**Uncharacterized protein Rv2302 (Rv2302) in Mycobacterium tuberculosis**

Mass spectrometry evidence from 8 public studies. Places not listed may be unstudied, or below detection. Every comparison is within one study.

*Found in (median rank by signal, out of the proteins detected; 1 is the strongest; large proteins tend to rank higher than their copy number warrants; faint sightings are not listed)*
* cultured cells; no. 270 of 2100 (8 studies, middle half 190 to 330)

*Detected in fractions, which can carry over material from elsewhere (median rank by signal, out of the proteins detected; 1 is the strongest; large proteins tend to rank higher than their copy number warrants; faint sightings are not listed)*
* cultured cells, culture medium; no. 100 of 780 (1 study)

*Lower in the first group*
* Mycobacterium tuberculosis H37Ra cells grown in 7H9 medium with OADC | corramycin (0.125x MIC, 5 d) vs DMSO | 2× (n=4)